Pseudomonas putida PP_1946 (Oxidoreductase, short chain dehydrogenase/reductase family)

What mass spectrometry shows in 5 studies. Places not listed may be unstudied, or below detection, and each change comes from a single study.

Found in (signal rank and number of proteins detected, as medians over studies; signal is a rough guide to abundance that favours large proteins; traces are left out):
- cultured cells; no. 1200 of 2600 (3 studies, 950 to 1800)

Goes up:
- engineered Pseudomonas putida KT2440 strain 2162 cells; gacA deletion vs parent strain: quantified only in gacA deletion (n=4)
- Pseudomonas putida KT2440 engineered strain 2595; 48 h vs 8 h in tubes: quantified only in tube 48 h (n=3)

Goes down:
- engineered Pseudomonas putida KT2440 strain grown in M9 minimal medium; L-malate added to D-alanine vs D-alanine alone: 6.7-fold (n=3)
- Pseudomonas putida KT2440 cells; 50 uM PQQ vs DMSO, start-phase culture: 1.6-fold (n=4)